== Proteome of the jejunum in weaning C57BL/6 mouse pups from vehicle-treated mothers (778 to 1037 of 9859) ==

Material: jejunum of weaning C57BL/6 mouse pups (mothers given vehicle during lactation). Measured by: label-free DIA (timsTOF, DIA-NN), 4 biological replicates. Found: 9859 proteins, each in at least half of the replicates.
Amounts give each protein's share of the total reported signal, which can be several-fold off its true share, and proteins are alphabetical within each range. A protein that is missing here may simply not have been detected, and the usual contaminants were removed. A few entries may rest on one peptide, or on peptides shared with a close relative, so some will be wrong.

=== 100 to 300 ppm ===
• Aars1 – Alanine--tRNA ligase, cytoplasmic [Q8BGQ7]
• Abhd14b – Putative protein-lysine deacylase ABHD14B [Q8VCR7]
• Acly – ATP-citrate synthase [Q91V92]
• Acox1 – Peroxisomal acyl-coenzyme A oxidase 1 [Q9R0H0]
• Adk – Adenosine kinase [P55264]
• Adss2 – Adenylosuccinate synthetase isozyme 2 [P46664]
• Aimp1 – Aminoacyl tRNA synthase complex-interacting multifunctional protein 1 [P31230]
• Ak3 – GTP:AMP phosphotransferase AK3, mitochondrial [Q9WTP7]
• Akr1e2 – 1,5-anhydro-D-fructose reductase [Q9DCT1]
• Alad – Delta-aminolevulinic acid dehydratase [P10518]
• Aldh1a3 – Retinaldehyde dehydrogenase 3 [Q9JHW9]
• Aldh1l1 – Cytosolic 10-formyltetrahydrofolate dehydrogenase [Q8R0Y6]
• Anxa1 – Annexin A1 [P10107]
• Anxa3 – Annexin A3 [O35639]
• Aoc3 – Amine oxidase [copper-containing] 3 [O70423]
• Ap2a1 – AP-2 complex subunit alpha-1 [P17426]
• Ap2a2 – AP-2 complex subunit alpha-2 [P17427]
• Ap2b1 – AP-2 complex subunit beta [Q9DBG3]
• Apeh – Acylamino-acid-releasing enzyme [Q8R146]
• Arpc1b – Actin-related protein 2/3 complex subunit 1B [Q9WV32]
• Atox1 – Copper transport protein ATOX1 [O08997]
• Atp5mj – ATP synthase F(0) complex subunit j, mitochondrial [P56379]
• Atp5mk – ATP synthase F(0) complex subunit k, mitochondrial [Q78IK2]
• B4galnt1 – Beta-1,4 N-acetylgalactosaminyltransferase 1 [Q09200]
• Bicra – BRD4-interacting chromatin-remodeling complex-associated protein [F8VPZ9]
• Btf3 – Transcription factor BTF3 [Q64152]
• C1qbp – Complement component 1 Q subcomponent-binding protein, mitochondrial [O35658]
• Cab39 – Calcium-binding protein 39 [Q06138]
• Cacybp – Calcyclin-binding protein [Q9CXW3]
• Calu – Calumenin [O35887]
• Camk2d – Calcium/calmodulin-dependent protein kinase type II subunit delta [Q6PHZ2]
• Cand1 – Cullin-associated NEDD8-dissociated protein 1 [Q6ZQ38]
• Capns1 – Calpain small subunit 1 [O88456]
• Capza1 – F-actin-capping protein subunit alpha-1 [P47753]
• Chchd2 – Coiled-coil-helix-coiled-coil-helix domain-containing protein 2 [Q9D1L0]
• Chst14 – Carbohydrate sulfotransferase 14 [Q80V53]
• Cisd1 – CDGSH iron-sulfur domain-containing protein 1 [Q91WS0]
• Cmbl – Carboxymethylenebutenolidase homolog [Q8R1G2]
• Cmpk2 – UMP-CMP kinase 2, mitochondrial [Q3U5Q7]
• Cnbp – CCHC-type zinc finger nucleic acid binding protein [P53996]
• Cope – Coatomer subunit epsilon [O89079]
• Copz1 – Coatomer subunit zeta-1 [P61924]
• Coro1b – Coronin-1B [Q9WUM3]
• Coro2a – Coronin-2A [Q8C0P5]
• Cox7c – Cytochrome c oxidase subunit 7C, mitochondrial [P17665]
• Crkl – Crk-like protein [P47941]
• Cryl1 – Lambda-crystallin homolog [Q99KP3]
• Csde1 – Cold shock domain-containing protein E1 [Q91W50]
• Cse1l – Exportin-2 [Q9ERK4]
• Ctsb – Cathepsin B [P10605]
• Ctsd – Cathepsin D [P18242]
• Dbnl – Drebrin-like protein [Q62418]
• Defa2 – Alpha-defensin 2 [P28309]
• Defa5 – Alpha-defensin 5 [P28312]
• Dek – Protein DEK [Q7TNV0]
• Dhx15 – ATP-dependent RNA helicase DHX15 [O35286]
• Dmbt1 – Scavenger receptor cysteine-rich domain-containing protein DMBT1 [Q60997]
• Dnm1l – Dynamin-1-like protein [Q8K1M6]
• Dnttip2 – Deoxynucleotidyltransferase terminal-interacting protein 2 [Q8R2M2]
• Dpysl2 – Dihydropyrimidinase-related protein 2 [O08553]
• Dsp – Desmoplakin [E9Q557]
• Ear2 – Eosinophil cationic protein 2 [P97425]
• Ear6 – Ear6 protein [Q923L7]
• Echs1 – Enoyl-CoA hydratase, mitochondrial [Q8BH95]
• Eci1 – Enoyl-CoA delta isomerase 1, mitochondrial [P42125]
• Eef1d – Elongation factor 1-delta [P57776]
• Eftud2 – 116 kDa U5 small nuclear ribonucleoprotein component [O08810]
• Eif2a – Eukaryotic translation initiation factor 2A [Q8BJW6]
• Eif2s2 – Eukaryotic translation initiation factor 2 subunit 2 [Q99L45]
• Eif2s3x – Eukaryotic translation initiation factor 2 subunit 3, X-linked [Q9Z0N1]
• Eif4a3 – Eukaryotic initiation factor 4A-III [Q91VC3]
• Eif4g1 – Eukaryotic translation initiation factor 4 gamma 1 [Q6NZJ6]
• Eif5 – Eukaryotic translation initiation factor 5 [P59325]
• Elavl1 – ELAV-like protein 1 [P70372]
• Endog – Endonuclease G, mitochondrial [O08600]
• Ephx2 – Bifunctional epoxide hydrolase 2 [P34914]
• Erp44 – Endoplasmic reticulum resident protein 44 [Q9D1Q6]
• Esd – S-formylglutathione hydrolase [Q9R0P3]
• Etf1 – Eukaryotic peptide chain release factor subunit 1 [Q8BWY3]
• Ewsr1 – RNA-binding protein EWS [Q61545]
• Fabp5 – Fatty acid-binding protein 5 [Q05816]
• Farsb – Phenylalanine--tRNA ligase beta subunit [Q9WUA2]
• Fasn – Fatty acid synthase [P19096]
• Fdps – Farnesyl pyrophosphate synthase [Q920E5]
• Fkbp5 – Peptidyl-prolyl cis-trans isomerase FKBP5 [Q64378]
• Fth1 – Ferritin heavy chain [P09528]
• Ftl1 – Ferritin light chain 1 [P29391]
• Gal3st4 – Galactose-3-O-sulfotransferase 4 [Q3V1B8]
• Galm – Galactose mutarotase [Q8K157]
• Gars1 – Glycine--tRNA ligase [Q9CZD3]
• Gart – Trifunctional purine biosynthetic protein adenosine-3 [Q64737]
• Gmppb – Mannose-1-phosphate guanylyltransferase catalytic subunit beta [Q8BTZ7]
• Gmps – GMP synthase [glutamine-hydrolyzing] [Q3THK7]
• Gnai3 – Guanine nucleotide-binding protein G(i) subunit alpha-3 [Q9DC51]
• Gpd1l – Glycerol-3-phosphate dehydrogenase 1-like protein [Q3ULJ0]
• Gpd2 – Glycerol-3-phosphate dehydrogenase, mitochondrial [Q64521]
• Grpel1 – GrpE protein homolog 1, mitochondrial [Q99LP6]
• H1-1 – Histone H1.1 [P43275]
• H2ac21 – Histone H2A type 2-B [Q64522]
• Hdlbp – Vigilin [Q8VDJ3]
• Hmgb3 – High mobility group protein B3 [O54879]
• Hmgn2 – Non-histone chromosomal protein HMG-17 [P09602]
• Hnrnpul2 – Heterogeneous nuclear ribonucleoprotein U-like protein 2 [Q00PI9]
• Hpcal1 – Hippocalcin-like protein 1 [P62748]
• Hsd17b11 – Estradiol 17-beta-dehydrogenase 11 [Q9EQ06]
• Hspa1b – Heat shock 70 kDa protein 1B [P17879]
• Hspb1 – Heat shock protein beta-1 [P14602]
• Hspg2 – Basement membrane-specific heparan sulfate proteoglycan core protein [Q05793]
• Ide – Insulin-degrading enzyme [Q9JHR7]
• Ifi30 – Gamma-interferon-inducible lysosomal thiol reductase [Q9ESY9]
• Ifi35 – Interferon-induced 35 kDa protein homolog [Q9D8C4]
• Ifit1 – Antiviral innate immune response effector IFIT1 [Q64282]
• Ifit1bl2 – Interferon induced protein with tetratricopeptide repeats 1B like 2 [Q3U687]
• Ifitm3 – Interferon-induced transmembrane protein 3 [Q9CQW9]
• Ilk – Scaffold protein ILK [O55222]
• Irgm1 – Immunity-related GTPase family M protein 1 [Q60766]
• Isyna1 – Inositol-3-phosphate synthase 1 [Q9JHU9]
• Jup – Junction plakoglobin [Q02257]
• Khk – Ketohexokinase [P97328]
• Kif5b – Kinesin-1 heavy chain [Q61768]
• Lasp1 – LIM and SH3 domain protein 1 [Q61792]
• Lgals3bp – Galectin-3-binding protein [Q07797]
• Lima1 – LIM domain and actin-binding protein 1 [Q9ERG0]
• Lsm4 – U6 snRNA-associated Sm-like protein LSm4 [Q9QXA5]
• Luc7l2 – Putative RNA-binding protein Luc7-like 2 [Q7TNC4]
• Lzic – Protein LZIC [Q8K3C3]
• Maob – Amine oxidase [flavin-containing] B [Q8BW75]
• Map2k1 – Dual specificity mitogen-activated protein kinase kinase 1 [P31938]
• Mapk13 – Mitogen-activated protein kinase 13 [Q9Z1B7]
• Mat2b – Methionine adenosyltransferase 2 subunit beta [Q99LB6]
• Mcm2 – DNA replication licensing factor MCM2 [P97310]
• Mcm3 – DNA replication licensing factor MCM3 [P25206]
• Mcm4 – DNA replication licensing factor MCM4 [P49717]
• Mcm7 – DNA replication licensing factor MCM7 [Q61881]
• Mdp1 – Magnesium-dependent phosphatase 1 [Q9D967]
• Mep1b – Meprin A subunit beta [Q61847]
• Mical1 – [F-actin]-monooxygenase MICAL1 [Q8VDP3]
• Mlec – Malectin [Q6ZQI3]
• Mrpl12 – Large ribosomal subunit protein bL12m [Q9DB15]
• Msra – Mitochondrial peptide methionine sulfoxide reductase [Q9D6Y7]
• Mtch2 – Mitochondrial carrier homolog 2 [Q791V5]
• Mydgf – Myeloid-derived growth factor [Q9CPT4]
• Myo1c – Unconventional myosin-Ic [Q9WTI7]
• Nampt – Nicotinamide phosphoribosyltransferase [Q99KQ4]
• Nasp – Nuclear autoantigenic sperm protein [Q99MD9]
• Ndufa12 – NADH dehydrogenase [ubiquinone] 1 alpha subcomplex subunit 12 [Q7TMF3]
• Ndufa2 – NADH dehydrogenase [ubiquinone] 1 alpha subcomplex subunit 2 [Q9CQ75]
• Ndufa8 – NADH dehydrogenase [ubiquinone] 1 alpha subcomplex subunit 8 [Q9DCJ5]
• Ndufa9 – NADH dehydrogenase [ubiquinone] 1 alpha subcomplex subunit 9, mitochondrial [Q9DC69]
• Ndufb11 – NADH dehydrogenase [ubiquinone] 1 beta subcomplex subunit 11, mitochondrial [O09111]
• Ndufb5 – NADH dehydrogenase [ubiquinone] 1 beta subcomplex subunit 5, mitochondrial [Q9CQH3]
• Ndufb7 – NADH dehydrogenase [ubiquinone] 1 beta subcomplex subunit 7 [Q9CR61]
• Ndufv1 – NADH dehydrogenase [ubiquinone] flavoprotein 1, mitochondrial [Q91YT0]
• Nmi – N-myc-interactor [O35309]
• Nop56 – Nucleolar protein 56 [Q9D6Z1]
• Npc2 – NPC intracellular cholesterol transporter 2 [Q9Z0J0]
• Npepps – Puromycin-sensitive aminopeptidase [Q11011]
• Nqo1 – NAD(P)H dehydrogenase [quinone] 1 [Q64669]
• Nt5c – 5'(3')-deoxyribonucleotidase, cytosolic type [Q9JM14]
• Nudc – Nuclear migration protein nudC [O35685]
• Ostc – Oligosaccharyltransferase complex subunit OSTC [Q78XF5]
• Oxct1 – Succinyl-CoA:3-ketoacid coenzyme A transferase 1, mitochondrial [Q9D0K2]
• Oxsr1 – Serine/threonine-protein kinase OSR1 [Q6P9R2]
• Pabpn1 – Polyadenylate-binding protein 2 [Q8CCS6]
• Pak2 – Serine/threonine-protein kinase PAK 2 [Q8CIN4]
• Pck1 – Phosphoenolpyruvate carboxykinase, cytosolic [GTP] [Q9Z2V4]
• Pdhb – Pyruvate dehydrogenase E1 component subunit beta, mitochondrial [Q9D051]
• Pdlim5 – PDZ and LIM domain protein 5 [Q8CI51]
• Pdlim7 – PDZ and LIM domain protein 7 [Q3TJD7]
• Pdxdc1 – Pyridoxal-dependent decarboxylase domain-containing protein 1 [Q99K01]
• Pgm1 – Phosphoglucomutase-1 [Q9D0F9]
• Pgm5 – Phosphoglucomutase-like protein 5 [Q8BZF8]
• Pgp – Glycerol-3-phosphate phosphatase [Q8CHP8]
• Pgrmc1 – Membrane-associated progesterone receptor component 1 [O55022]
• Pgrmc2 – Membrane-associated progesterone receptor component 2 [Q80UU9]
• Pias4 – E3 SUMO-protein ligase PIAS4 [Q9JM05]
• Plp2 – Proteolipid protein 2 [Q9R1Q7]
• Plvap – Plasmalemma vesicle-associated protein [Q91VC4]
• Ppid – Peptidyl-prolyl cis-trans isomerase D [Q9CR16]
• Ppp1cb – Serine/threonine-protein phosphatase PP1-beta catalytic subunit [P62141]
• Preb – Guanine nucleotide-exchange factor SEC12 [Q9WUQ2]
• Prep – Prolyl endopeptidase [Q9QUR6]
• Prg2 – Bone marrow proteoglycan [Q61878]
• Prmt1 – Protein arginine N-methyltransferase 1 [Q9JIF0]
• Prpsap1 – Phosphoribosyl pyrophosphate synthase-associated protein 1 [Q9D0M1]
• Prss3b – trypsin [Q9CPN9]
• Psma3 – Proteasome subunit alpha type-3 [O70435]
• Psmb6 – Proteasome subunit beta type-6 [Q60692]
• Psmc1 – 26S proteasome regulatory subunit 4 [P62192]
• Psmc4 – 26S proteasome regulatory subunit 6B [P54775]
• Psmc6 – 26S proteasome regulatory subunit 10B [P62334]
• Psmd12 – 26S proteasome non-ATPase regulatory subunit 12 [Q9D8W5]
• Psmd13 – 26S proteasome non-ATPase regulatory subunit 13 [Q9WVJ2]
• Psmd4 – 26S proteasome non-ATPase regulatory subunit 4 [O35226]
• Psmd7 – 26S proteasome non-ATPase regulatory subunit 7 [P26516]
• Pura – Transcriptional activator protein Pur-alpha [P42669]
• Purb – Transcriptional regulator protein Pur-beta [O35295]
• Pycr3 – Pyrroline-5-carboxylate reductase 3 [Q9DCC4]
• Q91V76 – Ester hydrolase C11orf54 homolog
• Rab14 – Ras-related protein Rab-14 [Q91V41]
• Rab1b – Ras-related protein Rab-1B [Q9D1G1]
• Rab2a – Ras-related protein Rab-2A [P53994]
• Rab6a – Ras-related protein Rab-6A [P35279]
• Rad23b – UV excision repair protein RAD23 homolog B [P54728]
• Raly – RNA-binding protein Raly [Q64012]
• Rbbp7 – Histone-binding protein RBBP7 [Q60973]
• Rbfa – Putative ribosome-binding factor A, mitochondrial [Q6P3B9]
• Rbm39 – RNA-binding protein 39 [Q8VH51]
• Rbm47 – RNA-binding protein 47 [Q91WT8]
• Rbmx – RNA-binding motif protein, X chromosome [Q9WV02]
• Rcc1 – Regulator of chromosome condensation [Q8VE37]
• Rcc2 – Protein RCC2 [Q8BK67]
• Rnps1 – RNA-binding protein with serine-rich domain 1 [Q99M28]
• Rpl37a – Large ribosomal subunit protein eL43 [P61514]
• Rps6ka1 – Ribosomal protein S6 kinase alpha-1 [P18653]
• Rsu1 – Ras suppressor protein 1 [Q01730]
• Rtn4 – Reticulon-4 [Q99P72]
• Ruvbl1 – RuvB-like 1 [P60122]
• Sacm1l – Phosphatidylinositol-3-phosphatase SAC1 [Q9EP69]
• Scarb2 – Lysosome membrane protein 2 [O35114]
• Sec22b – Vesicle-trafficking protein SEC22b [O08547]
• Sec24c – SEC24 homolog C, COPII coat complex component [G3X972]
• Septin7 – Septin-7 [O55131]
• Serpina1c – Alpha-1-antitrypsin 1-3 [Q00896]
• Sf3b2 – Splicing factor 3B subunit 2 [Q3UJB0]
• Sf3b3 – Splicing factor 3B subunit 3 [Q921M3]
• Sgpl1 – Sphingosine-1-phosphate lyase 1 [Q8R0X7]
• Sgta – Small glutamine-rich tetratricopeptide repeat-containing protein alpha [Q8BJU0]
• Slc12a2 – Solute carrier family 12 member 2 [P55012]
• Slc25a1 – Tricarboxylate transport protein, mitochondrial [Q8JZU2]
• Slc25a12 – Electrogenic aspartate/glutamate antiporter SLC25A12, mitochondrial [Q8BH59]
• Slc25a24 – Mitochondrial adenyl nucleotide antiporter SLC25A24 [Q8BMD8]
• Slc27a4 – Long-chain fatty acid transport protein 4 [Q91VE0]
• Snrpa1 – U2 small nuclear ribonucleoprotein A' [P57784]
• Snrpd1 – Small nuclear ribonucleoprotein Sm D1 [P62315]
• Snrpf – Small nuclear ribonucleoprotein F [P62307]
• Sqor – Sulfide:quinone oxidoreductase, mitochondrial [Q9R112]
• Srm – Spermidine synthase [Q64674]
• Ssr4 – Translocon-associated protein subunit delta [Q62186]
• Sypl1 – Synaptophysin-like protein 1 [O09117]
• Tars1 – Threonine--tRNA ligase 1, cytoplasmic [Q9D0R2]
• Thrap3 – Thyroid hormone receptor-associated protein 3 [Q569Z6]
• Timm10 – Mitochondrial import inner membrane translocase subunit Tim10 [P62073]
• Timm50 – Mitochondrial import inner membrane translocase subunit TIM50 [Q9D880]
• Timm8a1 – Mitochondrial import inner membrane translocase subunit Tim8 A [Q9WVA2]
• Tm9sf3 – Transmembrane 9 superfamily member 3 [Q9ET30]
• Tm9sf4 – Transmembrane 9 superfamily member 4 [Q8BH24]
• Tmed4 – Transmembrane emp24 domain-containing protein 4 [Q8R1V4]
• Top1 – DNA topoisomerase 1 [Q04750]
• Uap1l1 – UDP-N-acetylhexosamine pyrophosphorylase-like protein 1 [Q3TW96]
• Ube2d3 – Ubiquitin-conjugating enzyme E2 D3 [P61079]
• Ufm1 – Ubiquitin-fold modifier 1 [P61961]
• Uqcr10 – Cytochrome b-c1 complex subunit 9 [Q8R1I1]
• Uqcrh – Cytochrome b-c1 complex subunit 6, mitochondrial [P99028]
• Usp5 – Ubiquitin carboxyl-terminal hydrolase 5 [P56399]
• Vasp – Vasodilator-stimulated phosphoprotein [P70460]
• Vma12 – Vacuolar ATPase assembly protein VMA12 [Q5SYH2]
• Vwa5a – von Willebrand factor A domain-containing protein 5A [Q99KC8]
• Ybx3 – Y-box-binding protein 3 [Q9JKB3]
• Ywhah – 14-3-3 protein eta [P68510]